Streptococcus pyogenes pepDA (Probable dipeptidase A)

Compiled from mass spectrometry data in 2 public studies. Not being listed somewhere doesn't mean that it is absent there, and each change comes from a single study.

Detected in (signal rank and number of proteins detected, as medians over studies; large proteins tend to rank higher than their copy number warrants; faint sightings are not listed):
cultured cells  rank 300 of 1200 (2 studies, 190 to 400)

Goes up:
yebC deletion vs wild type, mid-logarithmic phase, in Streptococcus pyogenes SF370 (M1 GAS) cells grown in THY medium: 2× (n=3)
yebC deletion vs yebC-complemented deletion strain, mid-logarithmic phase, in Streptococcus pyogenes SF370 (M1 GAS) cells grown in THY medium: 1.7× (n=3)